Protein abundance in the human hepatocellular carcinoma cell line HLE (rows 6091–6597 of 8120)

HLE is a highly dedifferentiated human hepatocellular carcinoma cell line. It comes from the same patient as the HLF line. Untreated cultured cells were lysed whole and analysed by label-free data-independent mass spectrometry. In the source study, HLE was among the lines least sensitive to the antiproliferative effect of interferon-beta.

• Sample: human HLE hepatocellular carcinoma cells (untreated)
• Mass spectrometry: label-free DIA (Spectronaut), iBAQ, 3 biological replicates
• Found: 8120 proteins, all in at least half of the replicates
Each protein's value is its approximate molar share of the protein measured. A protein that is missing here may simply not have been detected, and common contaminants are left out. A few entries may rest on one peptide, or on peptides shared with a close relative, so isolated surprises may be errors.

• NOL3 [2 ppm]
• GLCCI1 [2 ppm]
• CERS6 [2 ppm]
• CENPC [2 ppm]
• THNSL1 [2 ppm]
• MACO1 [2 ppm]
• WNT5A [2 ppm]
• PKD2 [2 ppm]
• LAPTM4A [2 ppm]
• TLK2 [2 ppm]
• ALKBH1 [2 ppm]
• GDPD1 [2 ppm]
• N4BP1 [2 ppm]
• TFE3 [1.9 ppm]
• KRTCAP2 [1.9 ppm]
• USP34 [1.9 ppm]
• AMPH [1.9 ppm]
• NKIRAS1 [1.9 ppm]
• TMT1B [1.9 ppm]
• CTH [1.9 ppm]
• HPS3 [1.9 ppm]
• CASTOR2 [1.9 ppm]
• TRDMT1 [1.9 ppm]
• MED23 [1.9 ppm]
• PATZ1 [1.9 ppm]
• RMND1 [1.9 ppm]
• LY6K [1.9 ppm]
• NHLRC3 [1.9 ppm]
• EFCAB14 [1.9 ppm]
• LAMA1 [1.9 ppm]
• JADE3 [1.9 ppm]
• MED14 [1.9 ppm]
• ETNPPL [1.9 ppm]
• ENPP4 [1.9 ppm]
• SPG7 [1.9 ppm]
• NUBPL [1.9 ppm]
• SORL1 [1.9 ppm]
• METTL8 [1.9 ppm]
• ZNF318 [1.9 ppm]
• SSBP2 [1.9 ppm]
• UTP23 [1.9 ppm]
• ARRB1 [1.9 ppm]
• FBRS [1.9 ppm]
• SLC39A6 [1.9 ppm]
• SCAND1 [1.9 ppm]
• CMC4 [1.9 ppm]
• FAAP100 [1.9 ppm]
• ASB6 [1.9 ppm]
• DHX40 [1.9 ppm]
• ZNF768 [1.9 ppm]
• PRMT6 [1.9 ppm]
• ITM2C [1.9 ppm]
• TDP1 [1.9 ppm]
• PPT2 [1.9 ppm]
• DPY30 [1.9 ppm]
• ZFYVE27 [1.9 ppm]
• TSPAN9 [1.9 ppm]
• PUSL1 [1.9 ppm]
• ZSWIM8 [1.9 ppm]
• PHF10 [1.9 ppm]
• MAP1A [1.9 ppm]
• NAB1 [1.9 ppm]
• DXO [1.9 ppm]
• PAFAH2 [1.9 ppm]
• TRIM41 [1.8 ppm]
• KLHL21 [1.8 ppm]
• TBC1D7 [1.8 ppm]
• LCK [1.8 ppm]
• NIPBL [1.8 ppm]
• SAMD4A [1.8 ppm]
• EXTL2 [1.8 ppm]
• AUH [1.8 ppm]
• LGALS8 [1.8 ppm]
• RFLNB [1.8 ppm]
• ESRP2 [1.8 ppm]
• UBE2E2 [1.8 ppm]
• TMEM177 [1.8 ppm]
• ING5 [1.8 ppm]
• TUT4 [1.8 ppm]
• DCLK2 [1.8 ppm]
• GRK6 [1.8 ppm]
• LDOC1 [1.8 ppm]
• CARS2 [1.8 ppm]
• EP300 [1.8 ppm]
• ADAM15 [1.8 ppm]
• XPO6 [1.8 ppm]
• C2orf69 [1.8 ppm]
• PDSS1 [1.8 ppm]
• PAXIP1 [1.8 ppm]
• POTEKP [1.8 ppm]
• EPS8L3 [1.8 ppm]
• ZNG1B [1.8 ppm]
• POLG [1.8 ppm]
• MBTPS2 [1.8 ppm]
• NCOA7 [1.8 ppm]
• SLC33A1 [1.8 ppm]
• BLTP3A [1.8 ppm]
• RNF187 [1.8 ppm]
• CDAN1 [1.8 ppm]
• TNRC6B [1.8 ppm]
• ARMH3 [1.8 ppm]
• GGT7 [1.8 ppm]
• PPP1R3C [1.8 ppm]
• ITGB3 [1.8 ppm]
• BRCA1 [1.8 ppm]
• TMEM63B [1.8 ppm]
• STC2 [1.8 ppm]
• TRPC4AP [1.8 ppm]
• NUDT14 [1.8 ppm]
• NEIL3 [1.8 ppm]
• DHRS3 [1.8 ppm]
• SLC39A11 [1.8 ppm]
• MT-CO3 [1.8 ppm]
• DHTKD1 [1.8 ppm]
• MUC13 [1.8 ppm]
• DUSP11 [1.8 ppm]
• DNAL1 [1.8 ppm]
• GID4 [1.8 ppm]
• MIB2 [1.8 ppm]
• TCF19 [1.8 ppm]
• RNF149 [1.8 ppm]
• B4GALT5 [1.8 ppm]
• LHFPL2 [1.8 ppm]
• PGAM2 [1.8 ppm]
• NDRG4 [1.8 ppm]
• KCTD15 [1.7 ppm]
• CD99L2 [1.7 ppm]
• FOCAD [1.7 ppm]
• GJC1 [1.7 ppm]
• INPP4B [1.7 ppm]
• SEPTIN1 [1.7 ppm]
• ZNF687 [1.7 ppm]
• GPBP1 [1.7 ppm]
• SLC2A6 [1.7 ppm]
• TMEM38B [1.7 ppm]
• SENP1 [1.7 ppm]
• EEPD1 [1.7 ppm]
• INTS8 [1.7 ppm]
• C6orf47 [1.7 ppm]
• KHDC4 [1.7 ppm]
• FPGS [1.7 ppm]
• FHIP1B [1.7 ppm]
• COQ8A [1.7 ppm]
• C6orf89 [1.7 ppm]
• CNEP1R1 [1.7 ppm]
• PRKD3 [1.7 ppm]
• CFAP97 [1.7 ppm]
• AMOTL1 [1.7 ppm]
• SHANK2 [1.7 ppm]
• SSX2IP [1.7 ppm]
• PDK1 [1.7 ppm]
• PANX1 [1.7 ppm]
• NSD3 [1.7 ppm]
• KLHL42 [1.7 ppm]
• RHOF [1.7 ppm]
• ASB1 [1.7 ppm]
• MSL1 [1.7 ppm]
• D2HGDH [1.7 ppm]
• STK11IP [1.7 ppm]
• MAGED1 [1.7 ppm]
• DGLUCY [1.7 ppm]
• OTUB2 [1.7 ppm]
• SLC16A7 [1.7 ppm]
• FBXL15 [1.7 ppm]
• SLC30A6 [1.7 ppm]
• NOCT [1.7 ppm]
• PNPLA2 [1.7 ppm]
• HMG20B [1.7 ppm]
• ELF2 [1.7 ppm]
• PPM1H [1.7 ppm]
• PAPOLG [1.7 ppm]
• CHCHD7 [1.7 ppm]
• USH1C [1.7 ppm]
• CTNNAL1 [1.7 ppm]
• ZNF609 [1.7 ppm]
• PTPN9 [1.7 ppm]
• CIC [1.7 ppm]
• PI4KB [1.7 ppm]
• FBXO5 [1.7 ppm]
• LIN37 [1.7 ppm]
• UBXN8 [1.7 ppm]
• ITGB1BP1 [1.7 ppm]
• TRAF6 [1.7 ppm]
• UBE2J2 [1.7 ppm]
• ANKRD49 [1.7 ppm]
• TMEM9B [1.7 ppm]
• DHRS11 [1.7 ppm]
• ARNT [1.7 ppm]
• CCDC174 [1.7 ppm]
• MAP3K11 [1.7 ppm]
• ZFC3H1 [1.7 ppm]
• CDPF1 [1.7 ppm]
• METTL21A [1.7 ppm]
• POP5 [1.7 ppm]
• NGRN [1.7 ppm]
• NEIL2 [1.7 ppm]
• AGO3 [1.7 ppm]
• ZNF629 [1.7 ppm]
• GABPB1 [1.7 ppm]
• EFNB2 [1.7 ppm]
• RRN3 [1.7 ppm]
• SNAPC5 [1.7 ppm]
• TMEM184C [1.7 ppm]
• DDX19B [1.6 ppm]
• CLN5 [1.6 ppm]
• CDKN1B [1.6 ppm]
• RECQL5 [1.6 ppm]
• HERPUD1 [1.6 ppm]
• CES2 [1.6 ppm]
• SUGCT [1.6 ppm]
• SLC25A30 [1.6 ppm]
• LGR4 [1.6 ppm]
• CD99 [1.6 ppm]
• TRMT10A [1.6 ppm]
• CAMKK1 [1.6 ppm]
• BIRC2 [1.6 ppm]
• IFRD1 [1.6 ppm]
• ACYP2 [1.6 ppm]
• STK38L [1.6 ppm]
• TOP1MT [1.6 ppm]
• ZDHHC3 [1.6 ppm]
• ADAT2 [1.6 ppm]
• TCF20 [1.6 ppm]
• SIK2 [1.6 ppm]
• HMGN5 [1.6 ppm]
• ARHGEF11 [1.6 ppm]
• ARSK [1.6 ppm]
• CCM2 [1.6 ppm]
• TDRD3 [1.6 ppm]
• REEP6 [1.6 ppm]
• SDC2 [1.6 ppm]
• FSD1 [1.6 ppm]
• CLK3 [1.6 ppm]
• FAM193A [1.6 ppm]
• KRIT1 [1.6 ppm]
• CNOT6L [1.6 ppm]
• SPEN [1.6 ppm]
• ADAT3 [1.6 ppm]
• ATP11A [1.6 ppm]
• DNAJC25 [1.6 ppm]
• LYSMD1 [1.6 ppm]
• CEP78 [1.6 ppm]
• MOCOS [1.6 ppm]
• WDR47 [1.6 ppm]
• BCL2L12 [1.6 ppm]
• FER [1.6 ppm]
• INPP5F [1.6 ppm]
• B4GALT4 [1.6 ppm]
• MTMR10 [1.6 ppm]
• ZFTRAF1 [1.6 ppm]
• FAM76A [1.6 ppm]
• ITFG2 [1.6 ppm]
• RAD17 [1.6 ppm]
• DTD2 [1.6 ppm]
• ACOT11 [1.6 ppm]
• LYSMD3 [1.6 ppm]
• KLHL12 [1.6 ppm]
• ZHX3 [1.6 ppm]
• NFXL1 [1.6 ppm]
• SLC38A10 [1.6 ppm]
• PLPP6 [1.6 ppm]
• SLC15A4 [1.6 ppm]
• TAF2 [1.6 ppm]
• MED21 [1.6 ppm]
• CCSER1 [1.6 ppm]
• ANKRD46 [1.5 ppm]
• ACSM3 [1.5 ppm]
• CHN1 [1.5 ppm]
• TIMP3 [1.5 ppm]
• CEP192 [1.5 ppm]
• PPP1R35 [1.5 ppm]
• GLDC [1.5 ppm]
• MAP4K2 [1.5 ppm]
• RBP1 [1.5 ppm]
• CDK13 [1.5 ppm]
• NCOA2 [1.5 ppm]
• TMOD2 [1.5 ppm]
• FBXO2 [1.5 ppm]
• EMSY [1.5 ppm]
• RSAD1 [1.5 ppm]
• CGAS [1.5 ppm]
• BAG1 [1.5 ppm]
• DUSP14 [1.5 ppm]
• GAB1 [1.5 ppm]
• RNF170 [1.5 ppm]
• ABCD1 [1.5 ppm]
• B3GLCT [1.5 ppm]
• LPCAT2 [1.5 ppm]
• MTNAP1 [1.5 ppm]
• NECTIN3 [1.5 ppm]
• PLEK2 [1.5 ppm]
• EPPK1 [1.5 ppm]
• SMG6 [1.5 ppm]
• SENP2 [1.5 ppm]
• SEMA7A [1.5 ppm]
• ACOT7L [1.5 ppm]
• CARD10 [1.5 ppm]
• PYROXD1 [1.5 ppm]
• POLE2 [1.5 ppm]
• FSTL1 [1.5 ppm]
• TGFBRAP1 [1.5 ppm]
• GALNS [1.5 ppm]
• RUNX1 [1.5 ppm]
• ERCC6 [1.5 ppm]
• TGIF2LX [1.5 ppm]
• SGK2 [1.5 ppm]
• TTC17 [1.5 ppm]
• ASB3 [1.5 ppm]
• PCNT [1.5 ppm]
• AP3S2 [1.5 ppm]
• SH2B1 [1.5 ppm]
• FBXW8 [1.5 ppm]
• EDRF1 [1.5 ppm]
• IFIT3 [1.5 ppm]
• OTC [1.5 ppm]
• TM7SF3 [1.5 ppm]
• TMEM120A [1.5 ppm]
• KCTD3 [1.5 ppm]
• NDST1 [1.5 ppm]
• FLT1 [1.5 ppm]
• LRRC41 [1.5 ppm]
• TAF5L [1.5 ppm]
• ITM2B [1.5 ppm]
• R3HCC1L [1.5 ppm]
• SMURF1 [1.5 ppm]
• WRAP73 [1.5 ppm]
• ANKRD27 [1.5 ppm]
• TFDP1 [1.5 ppm]
• ZNF34 [1.5 ppm]
• FBXO42 [1.5 ppm]
• CDC37L1 [1.5 ppm]
• ATF2 [1.5 ppm]
• NPAT [1.4 ppm]
• OXNAD1 [1.4 ppm]
• RBKS [1.4 ppm]
• TCF3 [1.4 ppm]
• ZSCAN26 [1.4 ppm]
• C1QTNF3 [1.4 ppm]
• GTPBP2 [1.4 ppm]
• POLR3H [1.4 ppm]
• IFT140 [1.4 ppm]
• ESPL1 [1.4 ppm]
• CBX2 [1.4 ppm]
• STIL [1.4 ppm]
• RNF185 [1.4 ppm]
• STAT5B [1.4 ppm]
• NAT1 [1.4 ppm]
• ADAMTS1 [1.4 ppm]
• BARD1 [1.4 ppm]
• AP5S1 [1.4 ppm]
• PTOV1 [1.4 ppm]
• SELENON [1.4 ppm]
• MRC2 [1.4 ppm]
• CEP76 [1.4 ppm]
• HAUS7 [1.4 ppm]
• KDM4A [1.4 ppm]
• PHLDA3 [1.4 ppm]
• PXDC1 [1.4 ppm]
• LRP10 [1.4 ppm]
• CACUL1 [1.4 ppm]
• PRDM10 [1.4 ppm]
• TLN2 [1.4 ppm]
• CCDC186 [1.4 ppm]
• DIP2A [1.4 ppm]
• ARHGEF17 [1.4 ppm]
• ELOVL1 [1.4 ppm]
• UBR1 [1.4 ppm]
• SAGE1 [1.4 ppm]
• PTPRE [1.4 ppm]
• BTD [1.4 ppm]
• MTHFR [1.4 ppm]
• DNAJC14 [1.4 ppm]
• OFD1 [1.4 ppm]
• CLGN [1.4 ppm]
• AP4E1 [1.4 ppm]
• SIRT6 [1.4 ppm]
• ERCC5 [1.4 ppm]
• TRIM4 [1.4 ppm]
• SDC1 [1.4 ppm]
• ST7 [1.4 ppm]
• RUSC1 [1.4 ppm]
• TDG [1.4 ppm]
• PPP1R12B [1.4 ppm]
• TASOR2 [1.4 ppm]
• ANXA2R [1.4 ppm]
• BCAR3 [1.4 ppm]
• HERC2 [1.4 ppm]
• TNIK [1.4 ppm]
• FAM234A [1.4 ppm]
• NCOA4 [1.4 ppm]
• STXBP5 [1.4 ppm]
• ATP9A [1.4 ppm]
• MCM8 [1.4 ppm]
• CPM [1.4 ppm]
• FAM98C [1.4 ppm]
• MERTK [1.4 ppm]
• ENKD1 [1.4 ppm]
• STK17B [1.4 ppm]
• MEX3D [1.4 ppm]
• BTN3A3 [1.4 ppm]
• SYVN1 [1.3 ppm]
• NR2C1 [1.3 ppm]
• FBXO38 [1.3 ppm]
• ENTREP1 [1.3 ppm]
• NCKAP1L [1.3 ppm]
• GDPGP1 [1.3 ppm]
• TMEM87A [1.3 ppm]
• LDAF1 [1.3 ppm]
• TRIT1 [1.3 ppm]
• ABHD4 [1.3 ppm]
• NDUFV3 [1.3 ppm]
• COL4A1 [1.3 ppm]
• SGPP1 [1.3 ppm]
• DPYD [1.3 ppm]
• HLCS [1.3 ppm]
• JADE2 [1.3 ppm]
• MGA [1.3 ppm]
• POLR2M [1.3 ppm]
• AMIGO2 [1.3 ppm]
• SLC26A2 [1.3 ppm]
• MEIS1 [1.3 ppm]
• SMPD1 [1.3 ppm]
• RAD54B [1.3 ppm]
• MYO1F [1.3 ppm]
• CIR1 [1.3 ppm]
• SCNM1 [1.3 ppm]
• AFG1L [1.3 ppm]
• KCTD10 [1.3 ppm]
• TBC1D25 [1.3 ppm]
• TEFM [1.3 ppm]
• KDM5A [1.3 ppm]
• EPG5 [1.3 ppm]
• PARP10 [1.3 ppm]
• GLI2 [1.3 ppm]
• BDH2 [1.3 ppm]
• USF2 [1.3 ppm]
• CD40 [1.3 ppm]
• CENPI [1.3 ppm]
• MAMDC2 [1.3 ppm]
• ANK1 [1.3 ppm]
• SLC27A1 [1.3 ppm]
• WDTC1 [1.3 ppm]
• TANK [1.3 ppm]
• CD55 [1.3 ppm]
• BANP [1.3 ppm]
• BAK1 [1.3 ppm]
• DNAJC30 [1.3 ppm]
• DMWD [1.3 ppm]
• CA8 [1.3 ppm]
• PRXL2B [1.3 ppm]
• TUBE1 [1.3 ppm]
• LRIF1 [1.3 ppm]
• SEPSECS [1.3 ppm]
• TFAP2A [1.3 ppm]
• TMEM63A [1.3 ppm]
• C3orf38 [1.3 ppm]
• SARM1 [1.3 ppm]
• BRMS1L [1.3 ppm]
• RILPL1 [1.3 ppm]
• PDE5A [1.3 ppm]
• CLASRP [1.3 ppm]
• WWP2 [1.3 ppm]
• TWNK [1.3 ppm]
• APAF1 [1.3 ppm]
• ZDHHC13 [1.3 ppm]
• SETDB1 [1.3 ppm]
• GNPTG [1.2 ppm]
• TEP1 [1.2 ppm]
• PXK [1.2 ppm]
• CRLS1 [1.2 ppm]
• RBSN [1.2 ppm]
• ABCB1 [1.2 ppm]
• RBM41 [1.2 ppm]
• ABRAXAS1 [1.2 ppm]
• MMRN2 [1.2 ppm]
• CCDC117 [1.2 ppm]
• TUBGCP6 [1.2 ppm]
• ZDHHC18 [1.2 ppm]
• MAP9 [1.2 ppm]
• WDR37 [1.2 ppm]
• PABIR2 [1.2 ppm]
• RFX5 [1.2 ppm]
• ARID4B [1.2 ppm]
• LRRC58 [1.2 ppm]
• TAF1 [1.2 ppm]
• APEX2 [1.2 ppm]
• CENPX [1.2 ppm]
• CLIC6 [1.2 ppm]
• SLC37A4 [1.2 ppm]
• SNCB [1.2 ppm]
• KIAA1671 [1.2 ppm]
• PDGFC [1.2 ppm]
• FKBPL [1.2 ppm]
• CROCC [1.2 ppm]
• CHIC2 [1.2 ppm]
• TTC28 [1.2 ppm]
• PIAS2 [1.2 ppm]
• TEN1 [1.2 ppm]
• CTNNA2 [1.2 ppm]
• GCC1 [1.2 ppm]
• ACP6 [1.2 ppm]
• INHBA [1.2 ppm]
• PRKCZ [1.2 ppm]
• CCDC8 [1.2 ppm]
• ARHGAP21 [1.2 ppm]
• SNX30 [1.2 ppm]
• THAP12 [1.2 ppm]